Shikimate transporter (shiA) in Escherichia coli [P76350]

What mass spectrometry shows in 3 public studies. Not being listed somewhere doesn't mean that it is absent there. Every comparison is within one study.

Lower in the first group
editing-deficient IleRS vs wild-type IleRS, both with clpB deletion and norvaline added — Escherichia coli K-12 cells — quantified only in wt Nva (n=4)
valine added vs no addition, editing-deficient IleRS — Escherichia coli K-12 cells — quantified only in ed blank (n=4)
norvaline added vs no addition, editing-deficient IleRS — Escherichia coli K-12 cells — quantified only in ed blank (n=4)
glucose plus casamino acids vs glucose only, wild type — Escherichia coli BW25113 cells grown in M9 minimal medium — quantified only in WT glucose (n=3)
glucose plus casamino acids vs glucose only, argR deletion — Escherichia coli BW25113 cells grown in M9 minimal medium — quantified only in argR glucose (n=3)
Resc4 expression vs natural metC expression — soluble fraction of E. coli delta metC cells grown in minimal medium to stationary phase — 1.9x (n=3)